A0A287QRQ2 HATPase_c domain-containing protein in Hordeum vulgare

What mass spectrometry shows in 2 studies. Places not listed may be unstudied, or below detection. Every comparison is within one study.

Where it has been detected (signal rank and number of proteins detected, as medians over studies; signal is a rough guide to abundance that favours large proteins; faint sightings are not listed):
  root tip	#420 of 3900 (1 study)
  root	#360 of 1900 (1 study)
  shoot	#460 of 1800 (1 study)

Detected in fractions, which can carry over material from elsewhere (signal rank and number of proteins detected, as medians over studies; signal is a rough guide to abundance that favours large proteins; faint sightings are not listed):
  root tip, chromosome-depleted fraction	#400 of 4200 (1 study)
  root tip, chromosomes	#700 of 3400 (1 study)